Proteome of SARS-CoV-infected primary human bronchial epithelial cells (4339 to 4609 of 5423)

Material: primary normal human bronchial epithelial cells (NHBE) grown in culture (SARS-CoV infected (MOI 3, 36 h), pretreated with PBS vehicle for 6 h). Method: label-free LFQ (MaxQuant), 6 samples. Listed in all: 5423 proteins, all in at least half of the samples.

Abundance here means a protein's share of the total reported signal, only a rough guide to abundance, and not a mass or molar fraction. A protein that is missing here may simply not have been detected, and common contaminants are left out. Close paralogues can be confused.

| rank | gene name | description | share (ppm) |
| --- | --- | --- | --- |
| 4339 | CHURC1 | Protein Churchill | 4.5 |
| 4340 | TEAD1 | Transcriptional enhancer factor TEF-1 | 4.5 |
| 4341 | NDUFB8 | NADH dehydrogenase [ubiquinone] 1 beta subcomplex subunit 8, mitochondrial | 4.5 |
| 4342 | GNPAT | Dihydroxyacetone phosphate acyltransferase | 4.5 |
| 4343 | GABPA | GA-binding protein alpha chain | 4.5 |
| 4344 | GDA | Guanine deaminase | 4.5 |
| 4345 | PIH1D1 | PIH1 domain-containing protein 1 | 4.5 |
| 4346 | CYBC1 | Cytochrome b-245 chaperone 1 | 4.5 |
| 4347 | PLEKHO2 | Pleckstrin homology domain-containing family O member 2 | 4.5 |
| 4348 | MRPL20 | Large ribosomal subunit protein bL20m | 4.5 |
| 4349 | MCM4 | DNA replication licensing factor MCM4 | 4.5 |
| 4350 | ITPRIP | Inositol 1,4,5-trisphosphate receptor-interacting protein | 4.5 |
| 4351 | DDX47 | Probable ATP-dependent RNA helicase DDX47 | 4.5 |
| 4352 | WDR81 | WD repeat-containing protein 81 | 4.5 |
| 4353 | CD47 | Leukocyte surface antigen CD47 | 4.5 |
| 4354 | VGLL4 | Transcription cofactor vestigial-like protein 4 | 4.4 |
| 4355 | GEMIN4 | Gem-associated protein 4 | 4.4 |
| 4356 | SRPK2 | SRSF protein kinase 2 | 4.4 |
| 4357 | SOX15 | Transcription factor SOX-15 | 4.4 |
| 4358 | TRAPPC6B | Trafficking protein particle complex subunit 6B | 4.4 |
| 4359 | MFN1 | Mitofusin-1 | 4.4 |
| 4360 | WDR46 | WD repeat-containing protein 46 | 4.4 |
| 4361 | SMCHD1 | Structural maintenance of chromosomes flexible hinge domain-containing protein 1 | 4.4 |
| 4362 | IMP3 | U3 small nucleolar ribonucleoprotein protein IMP3 | 4.4 |
| 4363 | RETREG2 | Reticulophagy regulator 2 | 4.4 |
| 4364 | PPP1R11 | E3 ubiquitin-protein ligase PPP1R11 | 4.4 |
| 4365 | CDK9 | Cyclin-dependent kinase 9 | 4.4 |
| 4366 | GUF1 | Translation factor GUF1, mitochondrial | 4.4 |
| 4367 | ALDH1A1 | Aldehyde dehydrogenase 1A1 | 4.4 |
| 4368 | GOLGA1 | Golgin subfamily A member 1 | 4.4 |
| 4369 | RGL2 | Ral guanine nucleotide dissociation stimulator-like 2 | 4.4 |
| 4370 | NDUFB3 | NADH dehydrogenase [ubiquinone] 1 beta subcomplex subunit 3 | 4.4 |
| 4371 | STK11 | Serine/threonine-protein kinase STK11 | 4.4 |
| 4372 | TRIM38 | E3 ubiquitin-protein ligase TRIM38 | 4.4 |
| 4373 | HAX1 | HCLS1-associated protein X-1 | 4.4 |
| 4374 | CAVIN2 | Caveolae-associated protein 2 | 4.4 |
| 4375 | FHIP2B | FHF complex subunit HOOK-interacting protein 2B | 4.4 |
| 4376 | SEMA3C | Semaphorin-3C | 4.4 |
| 4377 | HMG20A | High mobility group protein 20A | 4.4 |
| 4378 | CTCF | Transcriptional repressor CTCF | 4.4 |
| 4379 | PPT2 | Lysosomal thioesterase PPT2 | 4.4 |
| 4380 | TJAP1 | Tight junction-associated protein 1 | 4.4 |
| 4381 | UBE2V2 | Ubiquitin-conjugating enzyme E2 variant 2 | 4.3 |
| 4382 | LRCH1 | Leucine-rich repeat and calponin homology domain-containing protein 1 | 4.3 |
| 4383 | PHLDB1 | Pleckstrin homology-like domain family B member 1 | 4.3 |
| 4384 | ATXN3 | Ataxin-3 | 4.3 |
| 4385 | CDC42EP3 | Cdc42 effector protein 3 | 4.3 |
| 4386 | TCF20 | Transcription factor 20 | 4.3 |
| 4387 | SRPX2 | Sushi repeat-containing protein SRPX2 | 4.3 |
| 4388 | HLCS | Biotin--protein ligase | 4.3 |
| 4389 | FNTB | Protein farnesyltransferase subunit beta | 4.3 |
| 4390 | NUBP1 | Cytosolic Fe-S cluster assembly factor NUBP1 | 4.3 |
| 4391 | RUFY2 | RUN and FYVE domain-containing protein 2 | 4.3 |
| 4392 | GSTT2B/GSTT2 | Glutathione S-transferase theta-2B | 4.3 |
| 4393 | CPTP | Ceramide-1-phosphate transfer protein | 4.3 |
| 4394 | L2HGDH | L-2-hydroxyglutarate dehydrogenase, mitochondrial | 4.3 |
| 4395 | ACBD6 | Acyl-CoA-binding domain-containing protein 6 | 4.3 |
| 4396 | NADK2 | NAD kinase 2, mitochondrial | 4.3 |
| 4397 | AKAP6 | A-kinase anchor protein 6 | 4.3 |
| 4398 | PTPN18 | Tyrosine-protein phosphatase non-receptor type 18 | 4.3 |
| 4399 | GCDH | Glutaryl-CoA dehydrogenase, mitochondrial | 4.3 |
| 4400 | MREG | Melanoregulin | 4.3 |
| 4401 | XPO5 | Exportin-5 | 4.3 |
| 4402 | PRKCZ | Protein kinase C zeta type | 4.2 |
| 4403 | BLOC1S3 | Biogenesis of lysosome-related organelles complex 1 subunit 3 | 4.2 |
| 4404 | RBM42 | RNA-binding protein 42 | 4.2 |
| 4405 | GPR108 | Protein GPR108 | 4.2 |
| 4406 | SIL1 | Nucleotide exchange factor SIL1 | 4.2 |
| 4407 | UBR1 | E3 ubiquitin-protein ligase UBR1 | 4.2 |
| 4408 | DNAAF10 | Dynein axonemal assembly factor 10 | 4.2 |
| 4409 | TFIP11 | Tuftelin-interacting protein 11 | 4.2 |
| 4410 | GPX2 | Glutathione peroxidase 2 | 4.2 |
| 4411 | ARAP3 | Arf-GAP with Rho-GAP domain, ANK repeat and PH domain-containing protein 3 | 4.2 |
| 4412 | HIKESHI | Protein Hikeshi | 4.2 |
| 4413 | SIN3A | Paired amphipathic helix protein Sin3a | 4.2 |
| 4414 | CD2BP2 | CD2 antigen cytoplasmic tail-binding protein 2 | 4.2 |
| 4415 | ZNRF2 | E3 ubiquitin-protein ligase ZNRF2 | 4.2 |
| 4416 | CTH | Cystathionine gamma-lyase | 4.2 |
| 4417 | SELENOF | Selenoprotein F | 4.2 |
| 4418 | ARHGAP23 | Rho GTPase-activating protein 23 | 4.2 |
| 4419 | MED27 | Mediator of RNA polymerase II transcription subunit 27 | 4.2 |
| 4420 | MROH1 | Maestro heat-like repeat-containing protein family member 1 | 4.2 |
| 4421 | GPSM1 | G-protein-signaling modulator 1 | 4.2 |
| 4422 | EPHB2 | Ephrin type-B receptor 2 | 4.2 |
| 4423 | MED4 | Mediator of RNA polymerase II transcription subunit 4 | 4.2 |
| 4424 | PCM1 | Pericentriolar material 1 protein | 4.2 |
| 4425 | ATP11B | Phospholipid-transporting ATPase IF | 4.2 |
| 4426 | POMK | Protein O-mannose kinase | 4.2 |
| 4427 | MTSS2 | Protein MTSS 2 | 4.1 |
| 4428 | NFAT5 | Nuclear factor of activated T-cells 5 | 4.1 |
| 4429 | ZRANB2 | Zinc finger Ran-binding domain-containing protein 2 | 4.1 |
| 4430 | FSTL1 | Follistatin-related protein 1 | 4.1 |
| 4431 | TRAPPC2B/TRAPPC2 | Trafficking protein particle complex subunit 2B | 4.1 |
| 4432 | FNDC3A | Fibronectin type-III domain-containing protein 3A | 4.1 |
| 4433 | PPP3CB | Serine/threonine-protein phosphatase 2B catalytic subunit beta isoform | 4.1 |
| 4434 | HACL1 | 2-hydroxyacyl-CoA lyase 1 | 4.1 |
| 4435 | PFKFB4 | 6-phosphofructo-2-kinase/fructose-2,6-bisphosphatase 4 | 4.1 |
| 4436 | POLR2C | DNA-directed RNA polymerase II subunit RPB3 | 4.1 |
| 4437 | FHIP1A | FHF complex subunit HOOK-interacting protein 1A | 4.1 |
| 4438 | NAV2 | Neuron navigator 2 | 4.1 |
| 4439 | PTGR2 | Prostaglandin reductase 2 | 4.1 |
| 4440 | UTP3 | Something about silencing protein 10 | 4.1 |
| 4441 | PFDN4 | Prefoldin subunit 4 | 4.1 |
| 4442 | TRMT1 | tRNA (guanine(26)-N(2))-dimethyltransferase | 4.1 |
| 4443 | NOTCH3 | Neurogenic locus notch homolog protein 3 | 4.1 |
| 4444 | MBNL2 | Muscleblind-like protein 2 | 4.1 |
| 4445 | UTP11 | Probable U3 small nucleolar RNA-associated protein 11 | 4.1 |
| 4446 | PIGO | GPI ethanolamine phosphate transferase 3, catalytic subunit | 4.1 |
| 4447 | RTF2 | Replication termination factor 2 | 4.1 |
| 4448 | TGFB1I1 | Transforming growth factor beta-1-induced transcript 1 protein | 4 |
| 4449 | KIF3B | Kinesin-like protein KIF3B | 4 |
| 4450 | C19orf25 | UPF0449 protein C19orf25 | 4 |
| 4451 | ATE1 | Arginyl-tRNA--protein transferase 1 | 4 |
| 4452 | BAZ2A | Bromodomain adjacent to zinc finger domain protein 2A | 4 |
| 4453 | RASA2 | Ras GTPase-activating protein 2 | 4 |
| 4454 | C6orf47 | Uncharacterized protein C6orf47 | 4 |
| 4455 | FHIT | Bis(5'-adenosyl)-triphosphatase | 4 |
| 4456 | KLK14 | Kallikrein-14 | 4 |
| 4457 | SLC25A17 | Peroxisomal membrane protein PMP34 | 4 |
| 4458 | DCAF6 | DDB1- and CUL4-associated factor 6 | 4 |
| 4459 | HDDC3 | Guanosine-3',5'-bis(diphosphate) 3'-pyrophosphohydrolase MESH1 | 4 |
| 4460 | NMRAL1 | NmrA-like family domain-containing protein 1 | 4 |
| 4461 | PLEKHN1 | Pleckstrin homology domain-containing family N member 1 | 4 |
| 4462 | ZBTB7B | Zinc finger and BTB domain-containing protein 7B | 4 |
| 4463 | BCAT1 | Branched-chain-amino-acid aminotransferase, cytosolic | 4 |
| 4464 | PPHLN1 | Periphilin-1 | 4 |
| 4465 | PIK3R1 | Phosphatidylinositol 3-kinase regulatory subunit alpha | 4 |
| 4466 | TFB1M | Dimethyladenosine transferase 1, mitochondrial | 4 |
| 4467 | MRPL17 | Large ribosomal subunit protein bL17m | 4 |
| 4468 | RGS12 | Regulator of G-protein signaling 12 | 4 |
| 4469 | KIAA0319L | Dyslexia-associated protein KIAA0319-like protein | 4 |
| 4470 | ARMC9 | LisH domain-containing protein ARMC9 | 4 |
| 4471 | KIF3C | Kinesin-like protein KIF3C | 4 |
| 4472 | USP53 | Ubiquitin carboxyl-terminal hydrolase 53 | 4 |
| 4473 | EML3 | Echinoderm microtubule-associated protein-like 3 | 4 |
| 4474 | ZFAND1 | AN1-type zinc finger protein 1 | 3.9 |
| 4475 | VCAN | Versican core protein | 3.9 |
| 4476 | DHRS7B | Dehydrogenase/reductase SDR family member 7B | 3.9 |
| 4477 | FAP | Prolyl endopeptidase FAP | 3.9 |
| 4478 | PHRF1 | PHD and RING finger domain-containing protein 1 | 3.9 |
| 4479 | ABHD17B | Alpha/beta hydrolase domain-containing protein 17B | 3.9 |
| 4480 | TXNL4A | Thioredoxin-like protein 4A | 3.9 |
| 4481 | DDX41 | Probable ATP-dependent RNA helicase DDX41 | 3.9 |
| 4482 | TMEM201 | Transmembrane protein 201 | 3.9 |
| 4483 | RBM7 | RNA-binding protein 7 | 3.9 |
| 4484 | CBLC | E3 ubiquitin-protein ligase CBL-C | 3.9 |
| 4485 | RABEPK | Rab9 effector protein with kelch motifs | 3.9 |
| 4486 | AGO3 | Protein argonaute-3 | 3.9 |
| 4487 | NUP42 | Nucleoporin NUP42 | 3.9 |
| 4488 | SAP30BP | SAP30-binding protein | 3.9 |
| 4489 | LXN | Latexin | 3.9 |
| 4490 | UBE2G2 | Ubiquitin-conjugating enzyme E2 G2 | 3.9 |
| 4491 | RNASET2 | Ribonuclease T2 | 3.9 |
| 4492 | LRRC20 | Leucine-rich repeat-containing protein 20 | 3.9 |
| 4493 | AKAP10 | A-kinase anchor protein 10, mitochondrial | 3.9 |
| 4494 | PJA2 | E3 ubiquitin-protein ligase Praja-2 | 3.9 |
| 4495 | USP16 | Ubiquitin carboxyl-terminal hydrolase 16 | 3.9 |
| 4496 | ATP5ME | ATP synthase F(0) complex subunit e, mitochondrial | 3.9 |
| 4497 | DDX51 | ATP-dependent RNA helicase DDX51 | 3.9 |
| 4498 | AK6 | Adenylate kinase isoenzyme 6 | 3.9 |
| 4499 | VPS26C | Vacuolar protein sorting-associated protein 26C | 3.9 |
| 4500 | CREBBP | CREB-binding protein | 3.9 |
| 4501 | PSMG3 | Proteasome assembly chaperone 3 | 3.9 |
| 4502 | RRP9 | U3 small nucleolar RNA-interacting protein 2 | 3.9 |
| 4503 | MINPP1 | Multiple inositol polyphosphate phosphatase 1 | 3.9 |
| 4504 | GFM2 | Ribosome-releasing factor 2, mitochondrial | 3.8 |
| 4505 | RBM34 | RNA-binding protein 34 | 3.8 |
| 4506 | PLIN2 | Perilipin-2 | 3.8 |
| 4507 | WAC | WW domain-containing adapter protein with coiled-coil | 3.8 |
| 4508 | CSTF2T | Cleavage stimulation factor subunit 2 tau variant | 3.8 |
| 4509 | SEPHS2 | Selenide, water dikinase 2 | 3.8 |
| 4510 | BCAR3 | Breast cancer anti-estrogen resistance protein 3 | 3.8 |
| 4511 | SYNC | Syncoilin | 3.8 |
| 4512 | MCM3 | DNA replication licensing factor MCM3 | 3.8 |
| 4513 | RPP40 | Ribonuclease P protein subunit p40 | 3.8 |
| 4514 | SELENOM | Selenoprotein M | 3.8 |
| 4515 | MRPS17 | Small ribosomal subunit protein uS17m | 3.8 |
| 4516 | TMEM87B | Transmembrane protein 87B | 3.8 |
| 4517 | MIF4GD | MIF4G domain-containing protein | 3.8 |
| 4518 | CRYBG3 | Very large A-kinase anchor protein | 3.8 |
| 4519 | TRAPPC10 | Trafficking protein particle complex subunit 10 | 3.8 |
| 4520 | SMAD3 | Mothers against decapentaplegic homolog 3 | 3.8 |
| 4521 | GALC | Galactocerebrosidase | 3.8 |
| 4522 | CLASRP | CLK4-associating serine/arginine rich protein | 3.8 |
| 4523 | ENTPD3 | Ectonucleoside triphosphate diphosphohydrolase 3 | 3.8 |
| 4524 | ASF1A | Histone chaperone ASF1A | 3.8 |
| 4525 | PAAF1 | Proteasomal ATPase-associated factor 1 | 3.8 |
| 4526 | MVB12A | Multivesicular body subunit 12A | 3.8 |
| 4527 | PCBD2 | Pterin-4-alpha-carbinolamine dehydratase 2 | 3.8 |
| 4528 | SFSWAP | Splicing factor, suppressor of white-apricot homolog | 3.8 |
| 4529 | PADI1 | Protein-arginine deiminase type-1 | 3.8 |
| 4530 | POLB | DNA polymerase beta | 3.8 |
| 4531 | TDRKH | Tudor and KH domain-containing protein | 3.8 |
| 4532 | SPG11 | Spatacsin | 3.8 |
| 4533 | SLC1A4 | Neutral amino acid transporter A | 3.8 |
| 4534 | CES1 | Liver carboxylesterase 1 | 3.8 |
| 4535 | KIAA1191 | Putative monooxygenase p33MONOX | 3.8 |
| 4536 | DR1 | Protein Dr1 | 3.7 |
| 4537 | BMP1 | Bone morphogenetic protein 1 | 3.7 |
| 4538 | TMED8 | Protein TMED8 | 3.7 |
| 4539 | TAGLN3 | Transgelin-3 | 3.7 |
| 4540 | MANBA | Beta-mannosidase | 3.7 |
| 4541 | CLU | Clusterin | 3.7 |
| 4542 | PPP2R5B | Serine/threonine-protein phosphatase 2A 56 kDa regulatory subunit beta isoform | 3.7 |
| 4543 | CYP20A1 | Cytochrome P450 20A1 | 3.7 |
| 4544 | EXOSC1 | Exosome complex component CSL4 | 3.7 |
| 4545 | METTL14 | N(6)-adenosine-methyltransferase non-catalytic subunit METTL14 | 3.7 |
| 4546 | RNF149 | E3 ubiquitin-protein ligase RNF149 | 3.7 |
| 4547 | NHEJ1 | Non-homologous end-joining factor 1 | 3.7 |
| 4548 | PAPOLA | Poly(A) polymerase alpha | 3.7 |
| 4549 | WLS | Protein wntless homolog | 3.7 |
| 4550 | SNX8 | Sorting nexin-8 | 3.7 |
| 4551 | EFEMP1 | EGF-containing fibulin-like extracellular matrix protein 1 | 3.7 |
| 4552 | MAEA | E3 ubiquitin-protein transferase MAEA | 3.7 |
| 4553 | ICMT | Protein-S-isoprenylcysteine O-methyltransferase | 3.7 |
| 4554 | BRI3BP | BRI3-binding protein | 3.7 |
| 4555 | GORAB | RAB6-interacting golgin | 3.6 |
| 4556 | TAB2 | TGF-beta-activated kinase 1 and MAP3K7-binding protein 2 | 3.6 |
| 4557 | P3H3 | Prolyl 3-hydroxylase 3 | 3.6 |
| 4558 | RAI1 | Retinoic acid-induced protein 1 | 3.6 |
| 4559 | LIPG | Endothelial lipase | 3.6 |
| 4560 | LENG8 | Leukocyte receptor cluster member 8 | 3.6 |
| 4561 | NCOR2 | Nuclear receptor corepressor 2 | 3.6 |
| 4562 | VPS37B | Vacuolar protein sorting-associated protein 37B | 3.6 |
| 4563 | RFX1 | MHC class II regulatory factor RFX1 | 3.6 |
| 4564 | UTP6 | U3 small nucleolar RNA-associated protein 6 homolog | 3.6 |
| 4565 | RB1CC1 | RB1-inducible coiled-coil protein 1 | 3.6 |
| 4566 | SLC38A5 | Sodium-coupled neutral amino acid transporter 5 | 3.6 |
| 4567 | RANBP6 | Ran-binding protein 6 | 3.6 |
| 4568 | MLKL | Mixed lineage kinase domain-like protein | 3.6 |
| 4569 | GSDMD | Gasdermin-D | 3.6 |
| 4570 | POLR1A | DNA-directed RNA polymerase I subunit RPA1 | 3.6 |
| 4571 | PIK3C3 | Phosphatidylinositol 3-kinase catalytic subunit type 3 | 3.6 |
| 4572 | CHMP5 | Charged multivesicular body protein 5 | 3.6 |
| 4573 | MPG | DNA-3-methyladenine glycosylase | 3.6 |
| 4574 | QTRT1 | Queuine tRNA-ribosyltransferase catalytic subunit 1 | 3.6 |
| 4575 | EFNB2 | Ephrin-B2 | 3.5 |
| 4576 | TRABD | TraB domain-containing protein | 3.5 |
| 4577 | TMUB2 | Transmembrane and ubiquitin-like domain-containing protein 2 | 3.5 |
| 4578 | RFC4 | Replication factor C subunit 4 | 3.5 |
| 4579 | RC3H1 | Roquin-1 | 3.5 |
| 4580 | BCL2L1 | Bcl-2-like protein 1 | 3.5 |
| 4581 | TRIM2 | Tripartite motif-containing protein 2 | 3.5 |
| 4582 | MEPCE | 7SK snRNA methylphosphate capping enzyme | 3.5 |
| 4583 | RGPD3/RGPD4 | RanBP2-like and GRIP domain-containing protein 3 | 3.5 |
| 4584 | DNAJC25/GNG10 | DnaJ homolog subfamily C member 25 | 3.5 |
| 4585 | AXL | Tyrosine-protein kinase receptor UFO | 3.5 |
| 4586 | IP6K1 | Inositol hexakisphosphate kinase 1 | 3.5 |
| 4587 | SDSL | Serine dehydratase-like | 3.5 |
| 4588 | SLC27A1 | Long-chain fatty acid transport protein 1 | 3.5 |
| 4589 | SCAF1 | Splicing factor, arginine/serine-rich 19 | 3.5 |
| 4590 | KRR1 | KRR1 small subunit processome component homolog | 3.5 |
| 4591 | PRP4K | Serine/threonine-protein kinase PRP4 homolog | 3.5 |
| 4592 | PREPL | Prolyl endopeptidase-like | 3.5 |
| 4593 | MCM7 | DNA replication licensing factor MCM7 | 3.5 |
| 4594 | CD46 | Membrane cofactor protein | 3.5 |
| 4595 | RAB4B | Ras-related protein Rab-4B | 3.5 |
| 4596 | MUL1 | Mitochondrial ubiquitin ligase activator of NFKB 1 | 3.4 |
| 4597 | PTPN9 | Tyrosine-protein phosphatase non-receptor type 9 | 3.4 |
| 4598 | MFSD6 | Major facilitator superfamily domain-containing protein 6 | 3.4 |
| 4599 | TIMM21 | Mitochondrial import inner membrane translocase subunit Tim21 | 3.4 |
| 4600 | MAPK9 | Mitogen-activated protein kinase 9 | 3.4 |
| 4601 | AKAP8L | A-kinase anchor protein 8-like | 3.4 |
| 4602 | CBR4 | 3-oxoacyl-[acyl-carrier-protein] reductase | 3.4 |
| 4603 | GSK3A | Glycogen synthase kinase-3 alpha | 3.4 |
| 4604 | ST7 | Suppressor of tumorigenicity 7 protein | 3.4 |
| 4605 | DGKZ | Diacylglycerol kinase zeta | 3.4 |
| 4606 | MAPK7 | Mitogen-activated protein kinase 7 | 3.4 |
| 4607 | CFAP298 | Cilia- and flagella-associated protein 298 | 3.4 |
| 4608 | DDAH1 | N(G),N(G)-dimethylarginine dimethylaminohydrolase 1 | 3.4 |
| 4609 | EXOSC5 | Exosome complex component RRP46 | 3.4 |